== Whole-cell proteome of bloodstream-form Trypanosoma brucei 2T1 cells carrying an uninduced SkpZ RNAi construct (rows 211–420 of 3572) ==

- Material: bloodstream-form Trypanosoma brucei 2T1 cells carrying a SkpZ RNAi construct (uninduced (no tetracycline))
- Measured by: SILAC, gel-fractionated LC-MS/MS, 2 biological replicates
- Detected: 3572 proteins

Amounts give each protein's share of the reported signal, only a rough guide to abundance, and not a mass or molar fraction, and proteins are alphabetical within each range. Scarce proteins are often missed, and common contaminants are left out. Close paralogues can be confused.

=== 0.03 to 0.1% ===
ELO1 (Fatty acid elongase 1) [Q57UP8]; MKT1 (Post-transcriptional regulator MKT1) [Q587E3]; Tb08.27P2.160 (expression site-associated gene 3 (ESAG3), degenerate) [Tb08.27P2.160:pseudogenic_transcript-p1]; Tb10.v4.0035 (stress-inducible protein STI1-like, putative) [Tb10.v4.0035:mRNA-p1]; Tb11.1790 (retrotransposon hot spot protein (RHS, pseudogene), putative) [Tb11.1790.1-p1]; Tb11.v5.0154 (WD domain, G-beta repeat, putative) [Tb11.v5.0154.1-p1]; Tb11.v5.0196 (Proteasome subunit A N-terminal signature/Proteasome subunit, putative) [Tb11.v5.0196.1-p1]; Tb927.1.1560 (vesicular-fusion protein nsf, putative); Tb927.1.180 (retrotransposon hot spot protein 1 (RHS1), putative); Tb927.1.2260 (small myristoylated protein 1-2); Tb927.1.2670 (paralyzed flagella 16).
Tb927.1.3180 (40S ribosomal protein S11, putative); Tb927.10.1060 (T-complex protein 1, delta subunit, putative) [Tb927.10.1060:mRNA-p1]; Tb927.10.1090 (40S ribosomal protein S23, putative) [Tb927.10.1090:mRNA-p1]; Tb927.10.11390 (60S ribosomal protein L6, putative) [Tb927.10.11390:mRNA-p1]; Tb927.10.12840 (mitochondrial carrier protein) [Tb927.10.12840:mRNA-p1]; Tb927.10.12960 (Ras-related protein Rab5A) [Tb927.10.12960:mRNA-p1]; Tb927.10.13630 (glucosidase, putative) [Tb927.10.13630:mRNA-p1]; Tb927.10.13790 (hypothetical protein, conserved) [Tb927.10.13790:mRNA-p1]; Tb927.10.1390 (Hypoxanthine-guanine-xanthine phosphoribosyltransferase) [Tb927.10.1390:mRNA-p1]; Tb927.10.14000 (aconitase) [Tb927.10.14000:mRNA-p1]; Tb927.10.14490 (hypothetical protein, conserved) [Tb927.10.14490:mRNA-p1].
Tb927.10.14780 (Canertinib-binding protein kinase 1) [Tb927.10.14780:mRNA-p1]; Tb927.10.14790 (metallo-peptidase, Clan MG, Family M24) [Tb927.10.14790:mRNA-p1]; Tb927.10.14990 (intraflagellar transport protein 80) [Tb927.10.14990:mRNA-p1]; Tb927.10.1500 (methionyl-tRNA synthetase, putative) [Tb927.10.1500:mRNA-p1]; Tb927.10.1510 (CCR4-NOT transcription complex subunit 1) [Tb927.10.1510:mRNA-p1]; Tb927.10.190 (40S ribosomal protein S6, putative) [Tb927.10.190:mRNA-p1]; Tb927.10.2240 (RNA binding protein) [Tb927.10.2240:mRNA-p1]; Tb927.10.240 (peroxin 14, putative) [Tb927.10.240:mRNA-p1]; Tb927.10.2530 (adenylate kinase, putative) [Tb927.10.2530:mRNA-p1]; Tb927.10.290 (proteasome alpha 2 subunit, putative) [Tb927.10.290:mRNA-p1]; Tb927.10.4120 (60S ribosomal protein L30) [Tb927.10.4120.2:mRNA-p1].
Tb927.10.4180 (TFIIF-stimulated CTD phosphatase, putative) [Tb927.10.4180:mRNA-p1]; Tb927.10.5370 (40S ribosomal protein S10, putative) [Tb927.10.5370:mRNA-p1]; Tb927.10.5520 (AmmeMemoRadiSam system protein B, putative) [Tb927.10.5520:mRNA-p1]; Tb927.10.7340 (40S ribosomal protein S24E, putative) [Tb927.10.7340:mRNA-p1]; Tb927.10.7570 (dihydrolipoamide acetyltransferase E2 subunit, putative) [Tb927.10.7570:mRNA-p1]; Tb927.10.8020 (prolyl endopeptidase) [Tb927.10.8020:mRNA-p1]; Tb927.10.8040 (beta adaptin, putative) [Tb927.10.8040:mRNA-p1]; Tb927.10.8190 (T-complex protein 1, theta subunit, putative) [Tb927.10.8190:mRNA-p1]; Tb927.10.8430 (40S ribosomal protein S12, putative) [Tb927.10.8430:mRNA-p1]; Tb927.10.9190 (isoleucyl-tRNA synthetase, putative) [Tb927.10.9190.1:mRNA-p1]; Tb927.11.1020 (ribokinase, putative) [Tb927.11.1020:mRNA-p1].
Tb927.11.11830 (40S ribosomal protein S17, putative) [Tb927.11.11830:mRNA-p1]; Tb927.11.11900 (Coatomer subunit gamma) [Tb927.11.11900:mRNA-p1]; Tb927.11.12530 (Flagellum attachment zone protein 3) [Tb927.11.12530:mRNA-p1]; Tb927.11.12850 (oligopeptidase b) [Tb927.11.12850:mRNA-p1]; Tb927.11.13050 (calmodulin) [Tb927.11.13050:mRNA-p1]; Tb927.11.13230 (VAMP-associated protein, putative) [Tb927.11.13230:mRNA-p1]; Tb927.11.13280 (mitochondrial RNA binding protein 2) [Tb927.11.13280:mRNA-p1]; Tb927.11.14090 (Double RNA binding domain protein 18) [Tb927.11.14090:mRNA-p1]; Tb927.11.14190 (Staphylococcal nuclease homologue/Tudor domain containing protein, putative) [Tb927.11.14190:mRNA-p1]; Tb927.11.14250 (T-complex protein 1, epsilon subunit, putative) [Tb927.11.14250:mRNA-p1]; Tb927.11.15020 (iron superoxide dismutase) [Tb927.11.15020:mRNA-p1].
Tb927.11.15370 (Importin subunit beta-4, putative) [Tb927.11.15370:mRNA-p1]; Tb927.11.1560 (1,2-Dihydroxy-3-keto-5-methylthiopentene dioxygenase, putative) [Tb927.11.1560:mRNA-p1]; Tb927.11.15900 (60S ribosomal protein L27, putative) [Tb927.11.15900:mRNA-p1]; Tb927.11.16760 (T-complex protein 1, alpha subunit, putative) [Tb927.11.16760:mRNA-p1]; Tb927.11.16770 (glucosamine-6-phosphate isomerase, putative) [Tb927.11.16770:mRNA-p1]; Tb927.11.1710 (guide RNA-binding protein of 21 kDa) [Tb927.11.1710:mRNA-p1]; Tb927.11.1740 (intraflagellar transport protein 88) [Tb927.11.1740:mRNA-p1]; Tb927.11.1890 (Serine-threonine kinase receptor-associated protein, putative) [Tb927.11.1890:mRNA-p1]; Tb927.11.1990 (arginyl-tRNA synthetase, putative) [Tb927.11.1990:mRNA-p1]; Tb927.11.2400 (Flabarin-like protein) [Tb927.11.2400:mRNA-p1]; Tb927.11.2500 (Metallocarboxypeptidase 1) [Tb927.11.2500:mRNA-p1].
Tb927.11.2690 (Succinyl-CoA:3-ketoacid coenzyme A transferase, mitochondrial) [Tb927.11.2690:mRNA-p1]; Tb927.11.3240 (T-complex protein 1, zeta subunit, putative) [Tb927.11.3240:mRNA-p1]; Tb927.11.3310 (ubiquitin-conjugating enzyme, putative) [Tb927.11.3310:mRNA-p1]; Tb927.11.3490 (hypothetical protein, conserved) [Tb927.11.3490:mRNA-p1]; Tb927.11.3730 (leucyl-tRNA synthetase, putative) [Tb927.11.3730:mRNA-p1]; Tb927.11.4450 (ALBA-Domain Protein) [Tb927.11.4450:mRNA-p1]; Tb927.11.4460 (ALBA-Domain Protein) [Tb927.11.4460:mRNA-p1]; Tb927.11.5440 (NADP-dependent malic enzyme, cytosolic) [Tb927.11.5440:mRNA-p1]; Tb927.11.6200 (60S ribosomal protein L28, putative) [Tb927.11.6200:mRNA-p1]; Tb927.11.6300 (40S ribosomal protein S5, putative) [Tb927.11.6300:mRNA-p1]; Tb927.11.6460 (hypothetical protein, conserved) [Tb927.11.6460:mRNA-p1].
Tb927.11.7020 (proteasome alpha 7 subunit, putative) [Tb927.11.7020:mRNA-p1]; Tb927.11.7080 (acidocalcisomal pyrophosphatase) [Tb927.11.7080:mRNA-p1]; Tb927.11.715 (dynein light chain LC8, putative) [Tb11.0845]; Tb927.11.7170 (seryl-tRNA synthetase) [Tb927.11.7170:mRNA-p1]; Tb927.11.720 (Uncharacterized protein) [Tb11.0840]; Tb927.11.740 (eukaryotic translation initiation factor 5A) [Tb927.11.740:mRNA-p1]; Tb927.11.7685 (ribosomal protein S10p/S20) [Tb927.11.7685:mRNA-p1]; Tb927.11.7840 (ribonucleoside-diphosphate reductase large chain) [Tb927.11.7840:mRNA-p1]; Tb927.11.8440 (haloacid dehalogenase-like hydrolase, putative) [Tb927.11.8440.1:mRNA-p1]; Tb927.11.9420 (ATP synthase, putative) [Tb927.11.9420:mRNA-p1]; Tb927.2.1210 (retrotransposon hot spot protein 4 (RHS4), putative) [Tb927.2.1210:mRNA-p1].
Tb927.2.1680 (peptidyl-prolyl cis-trans isomerase, putative) [Tb927.2.1680:mRNA-p1]; Tb927.2.2160 (paraflagellar rod component, putative) [Tb927.2.2160:mRNA-p1]; Tb927.2.2770 (hypothetical protein, conserved) [Tb927.2.2770:mRNA-p1]; Tb927.2.3030 (ATP-dependent Clp protease subunit, heat shock protein 78 (HSP78), putative) [Tb927.2.3030:mRNA-p1]; Tb927.2.4230 (NUP-1 protein, putative) [Tb927.2.4230:mRNA-p1]; Tb927.2.4370 (trypanothione synthetase) [Tb927.2.4370:mRNA-p1]; Tb927.2.4710 (RNA-binding protein, putative) [Tb927.2.4710:mRNA-p1]; Tb927.2.5910 (40S ribosomal protein S13, putative) [Tb927.2.5910:mRNA-p1]; Tb927.2.6000 (glycosylphosphatidylinositol-specific phospholipase C) [Tb927.2.6000:mRNA-p1]; Tb927.3.2600 (ATP-dependent DEAD/H RNA helicase, putative) [Tb927.3.2600:mRNA-p1]; Tb927.3.3190 (Serine/threonine-protein kinase NEK7, putative) [Tb927.3.3190:mRNA-p1].
Tb927.3.3300 (Flagellum attachment zone protein 19) [Tb927.3.3300:mRNA-p1]; Tb927.3.3320 (60S ribosomal protein L13, putative) [Tb927.3.3320:mRNA-p1]; Tb927.3.3410 (aspartyl aminopeptidase, putative) [Tb927.3.3410:mRNA-p1]; Tb927.3.3490 (High mobility group protein TDP1) [Tb927.3.3490:mRNA-p1]; Tb927.3.3560 (U-box domain containing protein, putative) [Tb927.3.3560:mRNA-p1]; Tb927.3.3750 (paraflagellar rod component, putative) [Tb927.3.3750:mRNA-p1]; Tb927.3.3790 (hypothetical protein, conserved) [Tb927.3.3790:mRNA-p1]; Tb927.3.4360 (40S ribosomal protein S15A, putative) [Tb927.3.4360:mRNA-p1]; Tb927.3.4680 (RAB GDP dissociation inhibitor alpha, putative) [Tb927.3.4680:mRNA-p1]; Tb927.3.4790 (Aminopeptidase M1, putative) [Tb927.3.4790:mRNA-p1]; Tb927.3.5060 (Ankyrin repeats (many copies)/Ankyrin repeats (3 copies), putative) [Tb927.3.5060:mRNA-p1].
Tb927.3.5090 (tryparedoxin 2, putative) [Tb927.3.5090:mRNA-p1]; Tb927.3.5180 (ADF/Cofilin) [Tb927.3.5180:mRNA-p1]; Tb927.3.5520 (26S proteasome regulatory non-ATPase subunit) [Tb927.3.5520:mRNA-p1]; Tb927.3.5530 (Tb-292 membrane associated protein) [Tb927.3.5530:mRNA-p1]; Tb927.3.5620 (Facilitates chromatin transcription complex subunit spt16) [Tb927.3.5620:mRNA-p1]; Tb927.4.1080 (V-type ATPase, A subunit, putative) [Tb927.4.1080:mRNA-p1]; Tb927.4.1100 (ribosomal protein L21E (60S), putative) [Tb11.0880]; Tb927.4.1270 (ruvB-like DNA helicase, putative) [Tb927.4.1270:mRNA-p1]; Tb927.4.1860 (ribosomal protein S19, putative) [Tb927.4.1860:mRNA-p1]; Tb927.4.2040 (DNA/RNA-binding protein Alba 3) [Tb927.4.2040:mRNA-p1]; Tb927.4.2070 (antigenic protein, putative) [Tb927.4.2070:mRNA-p1].
Tb927.4.2180 (60S ribosomal protein L35a, putative) [Tb927.4.2180:mRNA-p1]; Tb927.4.450 (coatomer alpha subunit, putative) [Tb927.4.450:mRNA-p1]; Tb927.4.760 (AP-1 adapter complex gamma subunit, putative) [Tb927.4.760:mRNA-p1]; Tb927.5.1260 (Sulfate transporter N-terminal domain with GLY motif/Sulfate transporter family, putative) [Tb927.5.1260:mRNA-p1]; Tb927.5.1610 (60S ribosomal protein L13a, putative) [Tb927.5.1610:mRNA-p1]; Tb927.5.2080 (GMP reductase) [Tb927.5.2080:mRNA-p1]; Tb927.5.2570 (eukaryotic translation initiation factor 3 subunit b) [Tb927.5.2570:mRNA-p1]; Tb927.5.4460 (Major vault protein) [Q57Z03]; Tb927.5.4500 (ras-like small GTPase, putative) [Tb05.5K5.150]; Tb927.5.630 (acidic phosphatase, putative) [Tb927.5.630:mRNA-p1]; Tb927.5.800 (casein kinase I, isoform 2) [Tb927.5.800:mRNA-p1].
Tb927.5.900 (oligosaccharyl transferase subunit, putative) [Tb927.5.900:mRNA-p1]; Tb927.6.1570 (2-hydroxy-3-oxopropionate reductase, putative) [Tb927.6.1570:mRNA-p1]; Tb927.6.1800 (protein phosphatase 2C, putative) [Tb927.6.1800:mRNA-p1]; Tb927.6.2200 (DJ-1 family protein, putative) [Tb927.6.2200:mRNA-p1]; Tb927.6.2740 (pyridoxal kinase) [Tb927.6.2740:mRNA-p1]; Tb927.6.3500 (endosomal trafficking protein RME-8, putative) [Tb927.6.3500:mRNA-p1]; Tb927.6.3650 (ADP-ribosylation factor-like protein 3C, putative) [Tb927.6.3650:mRNA-p1]; Tb927.6.3840 (reticulon domain protein) [Tb927.6.3840:mRNA-p1]; Tb927.6.400 (peptidase M20/M25/M40, putative) [Tb927.6.400:mRNA-p1]; Tb927.6.4480 (valyl-tRNA synthetase, putative) [Tb927.6.4480:mRNA-p1]; Tb927.6.4500 (conserved repeat domain containing protein, putative) [Tb927.6.4500:mRNA-p1].
Tb927.6.4670 (MORN repeat-containing protein 1) [Tb927.6.4670:mRNA-p1]; Tb927.6.4920 (S-adenosylmethionine synthetase) [Tb927.6.4920:mRNA-p1]; Tb927.6.4980 (40S ribosomal protein S14) [Tb927.6.4980:mRNA-p1]; Tb927.6.630 (hypothetical protein, conserved) [Tb927.6.630:mRNA-p1]; Tb927.6.720 (40S ribosomal protein L14, putative) [Tb927.6.720:mRNA-p1]; Tb927.7.1130 (trypanothione/tryparedoxin dependent peroxidase 2) [Tb927.7.1130:mRNA-p1]; Tb927.7.1750 (60S ribosomal protein L7, putative) [Tb927.7.1750:mRNA-p1]; Tb927.7.2240 (hypothetical protein, conserved) [Tb927.7.2240:mRNA-p1]; Tb927.7.2370 (40S ribosomal protein S15, putative) [Tb927.7.2370:mRNA-p1]; Tb927.7.2980 (Nitroreductase family, putative) [Tb927.7.2980:mRNA-p1]; Tb927.7.3330 (Flagellar attachment zone protein 10) [Tb927.7.3330:mRNA-p1].
Tb927.7.3440 (I/6 autoantigen) [Tb927.7.3440:mRNA-p1]; Tb927.7.4420 (proteasome alpha 3 subunit, putative) [Tb927.7.4420:mRNA-p1]; Tb927.7.4480 (adenosine 5-monophosphoramidase, putative) [Tb927.7.4480:mRNA-p1]; Tb927.7.4500 (PX domain containing protein, putative) [Tb927.7.4500:mRNA-p1]; Tb927.7.4570 (inosine-guanine nucleoside hydrolase) [Tb927.7.4570:mRNA-p1]; Tb927.7.4770 (cyclophilin-type peptidyl-prolyl cis-trans isomerase, putative) [Tb927.7.4770:mRNA-p1]; Tb927.7.5180 (60S ribosomal protein L23a, putative) [Tb927.7.5180:mRNA-p1]; Tb927.7.5790 (protein disulfide isomerase, putative) [Tb927.7.5790:mRNA-p1]; Tb927.7.6090 (eukaryotic translation initiation factor 3 subunit a) [Tb927.7.6090:mRNA-p1]; Tb927.7.6290 (kinesin, putative) [Tb927.7.6290:mRNA-p1]; Tb927.7.710 (heat shock 70 kDa protein, putative) [Tb927.7.710:mRNA-p1].
Tb927.7.7460 (hypothetical protein, conserved) [Tb927.7.7460:mRNA-p1]; Tb927.8.1340 (60S ribosomal protein L7a, putative) [Tb927.8.1340:mRNA-p1]; Tb927.8.2030 (Posterior and Ventral Edge protein 1) [Tb927.8.2030:mRNA-p1]; Tb927.8.3150 (T-complex protein 1, gamma subunit, putative) [Tb927.8.3150:mRNA-p1]; Tb927.8.3690 (isocitrate dehydrogenase) [Tb927.8.3690:mRNA-p1]; Tb927.8.3750 (nucleolar protein 56) [Tb927.8.3750:mRNA-p1]; Tb927.8.3770 (Mitogen-activated protein kinase 10, putative) [Tb927.8.3770:mRNA-p1]; Tb927.8.4330 (small GTP-binding protein Rab11) [Tb927.8.4330:mRNA-p1]; Tb927.8.4780 (Flagellar Member 3) [Tb927.8.4780:mRNA-p1]; Tb927.8.4930 (hypothetical protein, conserved) [Tb927.8.4930:mRNA-p1]; Tb927.8.5600 (transaldolase, putative) [Tb927.8.5600:mRNA-p1].
Tb927.8.6160 (40S ribosomal protein S8, putative) [Tb927.8.6160:mRNA-p1]; Tb927.8.6240 (STOP axonemal protein) [Tb927.8.6240:mRNA-p1]; Tb927.8.6660 (paraflagellar rod component, putative) [Tb927.8.6660:mRNA-p1]; Tb927.8.6760 (translationally-controlled tumor protein homolog, putative) [Tb927.8.6760:mRNA-p1]; Tb927.8.7100 (acetyl-CoA carboxylase) [Tb927.8.7100:mRNA-p1]; Tb927.8.7610 (amino acid transporter 1, putative) [Tb927.8.7610:mRNA-p1]; Tb927.8.7980 (Pyrophosphate-energized vacuolar membrane proton pump 2, putative) [Tb927.8.7980:mRNA-p1]; Tb927.9.10100 (Mitochondrial processome subunit 1) [Tb927.9.10100:mRNA-p1]; Tb927.9.10310 (mitochondrial carrier protein 11) [Tb927.9.10310:mRNA-p1]; Tb927.9.10790 (hypothetical protein) [Tb927.9.10790:mRNA-p1]; Tb927.9.11270 (t- complex protein 1 (eta subunit), putative) [Tb927.9.11270:mRNA-p1].
Tb927.9.11410 (60S ribosomal protein L23, putative) [Tb927.9.11410:mRNA-p1]; Tb927.9.11600 (glycosomal membrane protein) [Tb927.9.11600:mRNA-p1]; Tb927.9.12040 (cap-specific 2-O-methyltransferase) [Tb927.9.12040:mRNA-p1]; Tb927.9.12110 (6-phosphogluconate dehydrogenase, decarboxylating) [Tb927.9.12110:mRNA-p1]; Tb927.9.12510 (ATP-dependent DEAD/H RNA helicase, putative) [Tb927.9.12510:mRNA-p1]; Tb927.9.13990 (RNA-binding protein, putative) [Tb927.9.13990:mRNA-p1]; Tb927.9.14000 (60S ribosomal protein L12, putative) [Tb927.9.14000:mRNA-p1]; Tb927.9.15460 (calcium motive p-type ATPase, putative) [Tb927.9.15460:mRNA-p1]; Tb927.9.1960 (nitrilase, putative) [Tb927.9.1960:mRNA-p1]; Tb927.9.400 (variant surface glycoprotein (VSG, pseudogene), putative) [Tb927.9.400:pseudogenic_transcript-p1]; Tb927.9.5100 (cAMP-specific phosphodiesterase) [Tb927.9.5100:mRNA-p1].
Tb927.9.5190 (proliferative cell nuclear antigen (PCNA), putative) [Tb927.9.5190:mRNA-p1]; Tb927.9.5320 (nucleolar RNA binding protein, putative) [Tb927.9.5320:mRNA-p1]; Tb927.9.6560 (NAK family pseudokinase, putative) [Tb927.9.6560:mRNA-p1]; Tb927.9.7110 (GRAM domain containing protein, putative) [Tb927.9.7110:mRNA-p1]; Tb927.9.7620 (60S ribosomal protein L11, putative) [Tb927.9.7620:mRNA-p1]; Tb927.9.7720 (predicted tetratricopeptide repeat protein) [Tb927.9.7720:mRNA-p1]; Tb927.9.7770 (spermidine synthase) [Tb927.9.7770:mRNA-p1]; Tb927.9.8450 (UMP/CMP kinase) [Tb927.9.8450:mRNA-p1]; Tb927.9.8740 (Double RNA binding domain protein 3) [Tb927.9.8740:mRNA-p1]; Tb927.9.8950 (metallo- peptidase, Clan M- Family M48) [Tb927.9.8950:mRNA-p1]; Tb927.9.9780 (peptidyl-prolyl cis-trans isomerase (cyclophilin- 40), putative) [Tb927.9.9780:mRNA-p1].
Tb927.9.9860 (170 kDa glucose-regulated protein, putative) [Tb927.9.9860:mRNA-p1].